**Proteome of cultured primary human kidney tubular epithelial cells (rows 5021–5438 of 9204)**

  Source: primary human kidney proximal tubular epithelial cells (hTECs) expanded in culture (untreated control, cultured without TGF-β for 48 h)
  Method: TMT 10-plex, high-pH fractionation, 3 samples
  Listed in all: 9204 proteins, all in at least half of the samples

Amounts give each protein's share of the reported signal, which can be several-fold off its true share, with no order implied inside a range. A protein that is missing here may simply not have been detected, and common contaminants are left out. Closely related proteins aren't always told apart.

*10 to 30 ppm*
gene,description
AAGAB,Alpha- and gamma-adaptin-binding protein p34
ABI2,Abl interactor 2
ACAD10,Acyl-CoA dehydrogenase family member 10
ADGRG1,Adhesion G-protein coupled receptor G1
ADIRF,Adipogenesis regulatory factor
AFAP1L1,Actin filament-associated protein 1-like 1
AGAP3,"Arf-GAP with GTPase, ANK repeat and PH domain-containing protein 3"
AGO1,Protein argonaute-1
AJUBA,LIM domain-containing protein ajuba
AMOTL1,Angiomotin-like protein 1
APOBEC3G,DNA dC->dU-editing enzyme APOBEC-3G
APOE,Apolipoprotein E
ARAP3,"Arf-GAP with Rho-GAP domain, ANK repeat and PH domain-containing protein 3"
ARFGEF3,Brefeldin A-inhibited guanine nucleotide-exchange protein 3
ARHGAP23,Rho GTPase-activating protein 23
ARHGAP4,Rho GTPase-activating protein 4
ARHGEF10L,Rho guanine nucleotide exchange factor 10-like protein
ARIH2,E3 ubiquitin-protein ligase ARIH2
ARL8A,ADP-ribosylation factor-like protein 8A
ARLN,Sarcoplasmic/endoplasmic reticulum calcium ATPase regulator ARLN
ATL1,Atlastin-1
ATP5MK,"ATP synthase F(0) complex subunit k, mitochondrial"
ATPAF1,ATP synthase mitochondrial F1 complex assembly factor 1
ATRAID,All-trans retinoic acid-induced differentiation factor
ATXN3,Ataxin-3
AUH,"Methylglutaconyl-CoA hydratase, mitochondrial"
BAG1,BAG family molecular chaperone regulator 1
BCL2L1,Bcl-2-like protein 1
BECN1,Beclin-1
BET1L,BET1-like protein
BLOC1S1,Biogenesis of lysosome-related organelles complex 1 subunit 1
BLOC1S3,Biogenesis of lysosome-related organelles complex 1 subunit 3
BNIP3L,BCL2/adenovirus E1B 19 kDa protein-interacting protein 3-like
BOLA2,BolA-like protein 2
BOLA3,BolA-like protein 3
BRD1,Bromodomain-containing protein 1
BST2,Bone marrow stromal antigen 2
BUD13,BUD13 homolog
BUD23,18S rRNA (guanine-N(7))-methyltransferase
C18orf8,Regulator of MON1-CCZ1
C2orf69,Mitochondrial protein C2orf69
C6orf132,Uncharacterized protein C6orf132
C7orf25,UPF0415 protein C7orf25
CADM1,Cell adhesion molecule 1
CCDC134,Coiled-coil domain-containing protein 134
CCDC53,WASH complex subunit CCDC53
CCNL1,Cyclin-L1
CD74,HLA class II histocompatibility antigen gamma chain
CDS2,Phosphatidate cytidylyltransferase 2
CDYL,Chromodomain Y-like protein
CEP43,Centrosomal protein 43
CFAP298,Cilia- and flagella-associated protein 298
CHCHD4,Mitochondrial intermembrane space import and assembly protein 40
CHD1L,Chromodomain-helicase-DNA-binding protein 1-like
CHFR,E3 ubiquitin-protein ligase CHFR
CHST14,Carbohydrate sulfotransferase 14
CHST3,Carbohydrate sulfotransferase 3
CHSY1,Chondroitin sulfate synthase 1
CHURC1,Protein Churchill
CIAO2B,Cytosolic iron-sulfur assembly component 2B
CISD3,"CDGSH iron-sulfur domain-containing protein 3, mitochondrial"
CLIC3,Chloride intracellular channel protein 3
CLK3,Dual specificity protein kinase CLK3
CLUAP1,Clusterin-associated protein 1
CLYBL,"Citramalyl-CoA lyase, mitochondrial"
CMIP,C-Maf-inducing protein
CNNM3,Metal transporter CNNM3
COPZ2,Coatomer subunit zeta-2
COQ8B,"Atypical kinase COQ8B, mitochondrial"
COQ9,"Ubiquinone biosynthesis protein COQ9, mitochondrial"
COX7C,"Cytochrome c oxidase subunit 7C, mitochondrial"
CPNE7,Copine-7
CRTC2,CREB-regulated transcription coactivator 2
CRYBG1,Beta/gamma crystallin domain-containing protein 1
CSTF2,Cleavage stimulation factor subunit 2
CTNNAL1,Alpha-catulin
CTSS,Cathepsin S
CUEDC2,CUE domain-containing protein 2
CUL9,Cullin-9
DCAKD,Dephospho-CoA kinase domain-containing protein
DDHD2,Triacylglycerol hydrolase DDHD2
DDR1,Epithelial discoidin domain-containing receptor 1
DDX39A,ATP-dependent RNA helicase DDX39A
DECR2,"Peroxisomal 2,4-dienoyl-CoA reductase [(3E)-enoyl-CoA-producing]"
DENND6A,Protein DENND6A
DERL2,Derlin-2
DHX32,Putative pre-mRNA-splicing factor ATP-dependent RNA helicase DHX32
DHX35,Probable ATP-dependent RNA helicase DHX35
DMAC2,Distal membrane-arm assembly complex protein 2
DMAP1,DNA methyltransferase 1-associated protein 1
DNAJB12,"DnaJ (Hsp40) homolog, subfamily B, member 12, isoform CRA_c"
DNAL1,Dynein axonemal light chain 1
DOK1,Docking protein 1
DTNBP1,Dysbindin
DTWD1,tRNA-uridine aminocarboxypropyltransferase 1
ECM1,Extracellular matrix protein 1
ECSIT,"Evolutionarily conserved signaling intermediate in Toll pathway, mitochondrial"
EED,Polycomb protein EED
ELP6,Elongator complex protein 6
EMC4,ER membrane protein complex subunit 4
EMSY,BRCA2-interacting transcriptional repressor EMSY
ENDOG,"Endonuclease G, mitochondrial"
ENPP4,Bis(5'-adenosyl)-triphosphatase ENPP4
ERICH1,Glutamate-rich protein 1
ETS1,Protein C-ets-1
EXOSC1,Exosome complex component CSL4
FAM193A,Protein FAM193A
FAM20B,Glycosaminoglycan xylosylkinase
FAM234A,Protein FAM234A
FBXO3,F-box only protein 3
FGFR1,Fibroblast growth factor receptor 1
FGGY,FGGY carbohydrate kinase domain-containing protein
FHIT,Bis(5'-adenosyl)-triphosphatase
FLCN,Folliculin
FLYWCH2,FLYWCH family member 2
FN3K,Fructosamine-3-kinase
FNBP4,Formin-binding protein 4
FOXC2,Forkhead box protein C2
FRMD5,FERM domain-containing protein 5
FSAF1,40S small subunit processome assembly factor 1
FZR1,Fizzy-related protein homolog
GABPA,GA-binding protein alpha chain
GALM,Galactose mutarotase
GAMT,Guanidinoacetate N-methyltransferase
GANC,Neutral alpha-glucosidase C
GCSH,"Glycine cleavage system H protein, mitochondrial"
GDAP1,Ganglioside-induced differentiation-associated protein 1
GDE1,Glycerophosphodiester phosphodiesterase 1
GGT7,Glutathione hydrolase 7
GJA1,Gap junction alpha-1 protein
GLUL,Glutamine synthetase
GNB1L,Guanine nucleotide-binding protein subunit beta-like protein 1
GNB4,Guanine nucleotide-binding protein subunit beta-4
GNG5,Guanine nucleotide-binding protein G(I)/G(S)/G(O) subunit gamma-5
GNPTAB,N-acetylglucosamine-1-phosphotransferase subunits alpha/beta
GPAT4,Glycerol-3-phosphate acyltransferase 4
GPN2,GPN-loop GTPase 2
GPS2,G protein pathway suppressor 2
GRAMD1A,Protein Aster-A
GRB10,Growth factor receptor-bound protein 10
GSK3A,Glycogen synthase kinase-3 alpha
GSTZ1,Maleylacetoacetate isomerase
GXYLT1,Glucoside xylosyltransferase 1
H2BC20P,Putative histone H2B type 2-C
HDDC3,"Guanosine-3',5'-bis(diphosphate) 3'-pyrophosphohydrolase MESH1"
HGD,"Homogentisate 1,2-dioxygenase"
HGSNAT,Heparan-alpha-glucosaminide N-acetyltransferase
HLA-C,"HLA class I histocompatibility antigen, C alpha chain"
HMG20A,High mobility group protein 20A
HMGN3,High mobility group nucleosome-binding domain-containing protein 3
HMGN5,High mobility group nucleosome-binding domain-containing protein 5
HTRA2,"Serine protease HTRA2, mitochondrial"
IER3IP1,Immediate early response 3-interacting protein 1
IFI30,Gamma-interferon-inducible lysosomal thiol reductase
IFIH1,Interferon-induced helicase C domain-containing protein 1
IFT27,Intraflagellar transport protein 27 homolog
INHBA,Inhibin beta A chain
INPP4B,Inositol polyphosphate 4-phosphatase type II
INPP5B,"Type II inositol 1,4,5-trisphosphate 5-phosphatase"
INTS5,Integrator complex subunit 5
INTS8,Integrator complex subunit 8
IRF6,Interferon regulatory factor 6
JUNB,Transcription factor JunB
KAT7,Histone acetyltransferase KAT7
KAT8,Histone acetyltransferase KAT8
KATNA1,Katanin p60 ATPase-containing subunit A1
KATNB1,Katanin p80 WD40 repeat-containing subunit B1
KATNIP,Katanin-interacting protein
KBTBD11,Kelch repeat and BTB domain-containing protein 11
KIAA0513,Uncharacterized protein KIAA0513
KIAA1191,Putative monooxygenase p33MONOX
KIAA2013,Uncharacterized protein KIAA2013
KIFAP3,Kinesin-associated protein 3
KLHDC4,Kelch domain-containing protein 4
KLHL22,Kelch-like protein 22
KRAS,GTPase KRas
KSR1,Kinase suppressor of Ras 1
LATS1,Serine/threonine-protein kinase LATS1
LENG9,Leukocyte receptor cluster member 9
LEO1,RNA polymerase-associated protein LEO1
LIMK2,LIM domain kinase 2
LPGAT1,Acyl-CoA:lysophosphatidylglycerol acyltransferase 1
LRRC1,Leucine-rich repeat-containing protein 1
LSM8,U6 snRNA-associated Sm-like protein LSm8
LUM,Lumican
MADD,MAP kinase-activating death domain protein
MAN1A1,"Mannosyl-oligosaccharide 1,2-alpha-mannosidase IA"
MAPDA,N6-Methyl-AMP deaminase
MAST3,Microtubule-associated serine/threonine-protein kinase 3
MBD3,"Methyl-CpG binding domain protein 3, isoform CRA_b"
MBLAC2,Acyl-coenzyme A thioesterase MBLAC2
MCAT,"Malonyl-CoA-acyl carrier protein transacylase, mitochondrial"
MCUB,"Calcium uniporter regulatory subunit MCUb, mitochondrial"
MECOM,Histone-lysine N-methyltransferase MECOM
MED18,Mediator of RNA polymerase II transcription subunit 18
MED20,Mediator of RNA polymerase II transcription subunit 20
MED27,Mediator of RNA polymerase II transcription subunit 27
MED6,Mediator of RNA polymerase II transcription subunit 6
METTL15,12S rRNA N(4)-cytidine methyltransferase METTL15
MGA,MAX gene-associated protein
MICU2,"Calcium uptake protein 2, mitochondrial"
MICU3,"Calcium uptake protein 3, mitochondrial"
MINDY3,Ubiquitin carboxyl-terminal hydrolase MINDY-3
mkl1,MKL/myocardin-like protein 1
MLLT1,Protein ENL
MLXIP,MLX-interacting protein
MOB3A,MOB kinase activator 3A
MOCS3,Adenylyltransferase and sulfurtransferase MOCS3
MRPL4,Large ribosomal subunit protein uL4m
MRPL50,Large ribosomal subunit protein mL50
MRPS10,Small ribosomal subunit protein uS10m
MRPS12,Small ribosomal subunit protein uS12m
MTHFR,Methylenetetrahydrofolate reductase (NADPH)
MTHFS,5-formyltetrahydrofolate cyclo-ligase
MTMR12,Myotubularin-related protein 12
MTO1,"5-taurinomethyluridine-[tRNA] synthase subunit MTO1, mitochondrial"
MTRF1L,"Peptide chain release factor 1-like, mitochondrial"
MTRR,Methionine synthase reductase
MYO19,Unconventional myosin-XIX
NAPRT,Nicotinate phosphoribosyltransferase
NAT14,Probable N-acetyltransferase 14
NCAPH,Condensin complex subunit 2
NCOA4,Nuclear receptor coactivator 4
NCOA7,Nuclear receptor coactivator 7
NDC1,Nucleoporin NDC1
NDUFA5,NADH dehydrogenase [ubiquinone] 1 alpha subcomplex subunit 5
NDUFAF1,"Complex I intermediate-associated protein 30, mitochondrial"
NDUFB4,NADH dehydrogenase [ubiquinone] 1 beta subcomplex subunit 4
NDUFB8,"NADH dehydrogenase [ubiquinone] 1 beta subcomplex subunit 8, mitochondrial"
NDUFS6,"NADH dehydrogenase [ubiquinone] iron-sulfur protein 6, mitochondrial"
NEURL4,Neuralized-like protein 4
NFRKB,Nuclear factor related to kappa-B-binding protein
NKIRAS2,NF-kappa-B inhibitor-interacting Ras-like protein 2
NPHP3,Nephrocystin-3
NPM3,Nucleoplasmin-3
NRBP2,Nuclear receptor-binding protein 2
NSMAF,Protein FAN
NSMCE1,Non-structural maintenance of chromosomes element 1 homolog
NUBP1,Cytosolic Fe-S cluster assembly factor NUBP1
OMA1,"Metalloendopeptidase OMA1, mitochondrial"
OSBPL7,Oxysterol-binding protein-related protein 7
OSMR,Oncostatin-M-specific receptor subunit beta
OVCA2,Esterase OVCA2
PACS2,Phosphofurin acidic cluster sorting protein 2
PAXBP1,PAX3- and PAX7-binding protein 1
PCMTD1,Protein-L-isoaspartate O-methyltransferase domain-containing protein 1
PCNX3,Pecanex-like protein 3
PCYOX1L,Prenylcysteine oxidase 1-like
PDE1C,"Dual specificity calcium/calmodulin-dependent 3',5'-cyclic nucleotide phosphodiesterase 1C"
PECR,Peroxisomal trans-2-enoyl-CoA reductase
PEF1,Peflin
PEX16,Peroxisomal membrane protein PEX16
PGM5,Phosphoglucomutase-like protein 5
PHAF1,Phagosome assembly factor 1
PHC3,Polyhomeotic-like protein 3
PHKA2,"Phosphorylase b kinase regulatory subunit alpha, liver isoform"
PIBF1,Progesterone-induced-blocking factor 1
PICK1,PRKCA-binding protein
PIK3CA,"Phosphatidylinositol 4,5-bisphosphate 3-kinase catalytic subunit alpha isoform"
PLBD1,Phospholipase B-like 1
PLEKHA6,Pleckstrin homology domain-containing family A member 6
PLSCR3,Phospholipid scramblase 3
PM20D2,Xaa-Arg dipeptidase
PMM1,Phosphomannomutase 1
PNPLA4,Patatin-like phospholipase domain-containing protein 4
POLD3,DNA polymerase delta subunit 3
POLI,DNA polymerase iota
POLR2D,DNA-directed RNA polymerase II subunit RPB4
PQBP1,Polyglutamine-binding protein 1
PRAG1,Inactive tyrosine-protein kinase PRAG1
PRKAG2,5'-AMP-activated protein kinase subunit gamma-2
PRODH,"Proline dehydrogenase 1, mitochondrial"
PRPF38A,Pre-mRNA-splicing factor 38A
PTDSS2,Phosphatidylserine synthase 2
PTPRG,Receptor-type tyrosine-protein phosphatase gamma
PUS7L,Pseudouridylate synthase PUS7L
PYCARD,Apoptosis-associated speck-like protein containing a CARD
RAB24,Ras-related protein Rab-24
RAB2B,Ras-related protein Rab-2B
RAB30,Ras-related protein Rab-30
RAB33B,Ras-related protein Rab-33B
RAI1,Retinoic acid-induced protein 1
RAP2B,Ras-related protein Rap-2b
RAPGEF1,Rap guanine nucleotide exchange factor 1
RBKS,Ribokinase
RCOR1,REST corepressor 1
RELB,Transcription factor RelB
RFX1,MHC class II regulatory factor RFX1
RHBDF1,Inactive rhomboid protein 1
RIOX2,Ribosomal oxygenase 2
RND3,Rho-related GTP-binding protein RhoE
RNF167,E3 ubiquitin-protein ligase RNF167
ROR1,Inactive tyrosine-protein kinase transmembrane receptor ROR1
RPE,Ribulose-phosphate 3-epimerase
RPL36AL,Ribosomal protein eL42-like
RPP38,Ribonuclease P protein subunit p38
RPS6KC1,Ribosomal protein S6 kinase delta-1
RPUSD2,Pseudouridylate synthase RPUSD2
RRP36,Ribosomal RNA processing protein 36 homolog
RSBN1,Lysine-specific demethylase 9
RSRC1,Serine/Arginine-related protein 53
RTN4IP1,"NAD(P)H oxidoreductase RTN4IP1, mitochondrial"
SAAL1,Protein SAAL1
SAP30BP,SAP30-binding protein
SAR1B,Small COPII coat GTPase SAR1B
SCAI,Protein SCAI
SCARB1,SCARB1 protein
SCUBE3,"Signal peptide, CUB and EGF-like domain-containing protein 3"
SCYL3,Protein-associating with the carboxyl-terminal domain of ezrin
SDC2,Syndecan-2
SDE2,Splicing regulator SDE2
SECISBP2L,Selenocysteine insertion sequence-binding protein 2-like
SEMA4B,Semaphorin-4B
SENP1,Sentrin-specific protease 1
SEPHS1,"Selenide, water dikinase 1"
SERPING1,Plasma protease C1 inhibitor
SETD2,Histone-lysine N-methyltransferase SETD2
SFXN2,Sideroflexin-2
SH3D19,SH3 domain-containing protein 19
SHMT1,"Serine hydroxymethyltransferase, cytosolic"
SIDT2,SID1 transmembrane family member 2
SIK3,Serine/threonine-protein kinase SIK3
SLC1A4,Neutral amino acid transporter A
SLC25A15,Mitochondrial ornithine transporter 1
SLC25A23,Mitochondrial adenyl nucleotide antiporter SLC25A23
SLC25A30,Kidney mitochondrial carrier protein 1
SLC31A1,High affinity copper uptake protein 1
SLC34A2,Sodium-dependent phosphate transport protein 2B
SLC38A2,Sodium-coupled neutral amino acid symporter 2
SLC38A5,Sodium-coupled neutral amino acid transporter 5
SLC67A1,Solute carrier family 67 member A1
SLC6A6,Sodium- and chloride-dependent taurine transporter
SLC9A6,Sodium/hydrogen exchanger 6
SLC9A7,Sodium/hydrogen exchanger 7
SLITRK4,SLIT and NTRK-like protein 4
SMAD2,Mothers against decapentaplegic homolog 2
SMARCAL1,SWI/SNF-related matrix-associated actin-dependent regulator of chromatin subfamily A-like protein 1
SMCR8,Guanine nucleotide exchange protein SMCR8
SMG9,Nonsense-mediated mRNA decay factor SMG9
SNRNP35,U11/U12 small nuclear ribonucleoprotein 35 kDa protein
SNUPN,Snurportin-1
SNX19,Sorting nexin-19
SP110,Sp110 nuclear body protein
SPDL1,Protein Spindly
SPOUT1,28S rRNA (uridine-N(3))-methyltransferase
SREBF2,Sterol regulatory element-binding protein 2
STARD3NL,STARD3 N-terminal-like protein
STING1,Stimulator of interferon genes protein
STS,Steryl-sulfatase
STX17,Syntaxin-17
SUCO,SUN domain-containing ossification factor
SULF2,Extracellular sulfatase Sulf-2
SUSD2,Sushi domain-containing protein 2
SZT2,KICSTOR complex protein SZT2
TAF6,Transcription initiation factor TFIID subunit 6
TARBP2,RISC-loading complex subunit TARBP2
TBC1D24,TBC1 domain family member 24
TENM4,Teneurin-4
TERF2IP,Telomeric repeat-binding factor 2-interacting protein 1
THUMPD2,THUMP domain-containing protein 2
TIMM10,Mitochondrial import inner membrane translocase subunit Tim10
TMEM11,"Transmembrane protein 11, mitochondrial"
TMEM181,Transmembrane protein 181
TMEM230,Transmembrane protein 230
TMEM70,"Transmembrane protein 70, mitochondrial"
TMEM87B,Transmembrane protein 87B
TMEM97,Sigma intracellular receptor 2
TMEM9B,Transmembrane protein 9B
TMX4,Thioredoxin-related transmembrane protein 4
TNFAIP8,Tumor necrosis factor alpha-induced protein 8
TNFRSF10B,Tumor necrosis factor receptor superfamily member 10B
TOX4,TOX high mobility group box family member 4
TPBG,Trophoblast glycoprotein
TRAF1,TNF receptor-associated factor 1
TRAF3,TNF receptor-associated factor 3
TRAPPC13,Trafficking protein particle complex subunit 13
TRAPPC14,Trafficking protein particle complex subunit 14
TRMT13,tRNA:m(4)X modification enzyme TRM13 homolog
TRMT61B,"tRNA (adenine(58)-N(1))-methyltransferase, mitochondrial"
TRPC4AP,Short transient receptor potential channel 4-associated protein
TSC22D1,TSC22 domain family protein 1
TSPYL1,Testis-specific Y-encoded-like protein 1
TTC39B,Tetratricopeptide repeat protein 39B
TTC5,Tetratricopeptide repeat protein 5
TTI1,TELO2-interacting protein 1 homolog
TUBA8,Tubulin alpha-8 chain
TUT1,Speckle targeted PIP5K1A-regulated poly(A) polymerase
UBA5,Ubiquitin-like modifier-activating enzyme 5
UBE2E1,Ubiquitin-conjugating enzyme E2 E1
UBQLN2,Ubiquilin-2
UBR7,Putative E3 ubiquitin-protein ligase UBR7
UBTD1,Ubiquitin domain-containing protein 1
UHRF1,E3 ubiquitin-protein ligase UHRF1
UHRF1BP1,"Chromosome 6 open reading frame 107, isoform CRA_b"
UNC5B,Netrin receptor UNC5B
USP40,Ubiquitin carboxyl-terminal hydrolase 40
UVRAG,UV radiation resistance-associated gene protein
WAC,WW domain-containing adapter protein with coiled-coil
WBP4,WW domain-binding protein 4
WIPI2,WD repeat domain phosphoinositide-interacting protein 2
WRNIP1,ATPase WRNIP1
WWP1,NEDD4-like E3 ubiquitin-protein ligase WWP1
WWTR1,WW domain-containing transcription regulator protein 1
YTHDF1,YTH domain-containing family protein 1
ZBTB8OS,Protein archease
ZCCHC9,Zinc finger CCHC domain-containing protein 9
ZDHHC20,Palmitoyltransferase ZDHHC20
ZDHHC6,Palmitoyltransferase ZDHHC6
ZFP91,E3 ubiquitin-protein ligase ZFP91
ZFYVE21,Zinc finger FYVE domain-containing protein 21
ZMIZ1,Zinc finger MIZ domain-containing protein 1
ZNF106,Zinc finger protein 106
ZNF148,Zinc finger protein 148
ZNF207,BUB3-interacting and GLEBS motif-containing protein ZNF207
ZNF281,Zinc finger protein 281
ZNF346,Zinc finger protein 346
ZNF462,Zinc finger protein 462
ZNF512B,Zinc finger protein 512B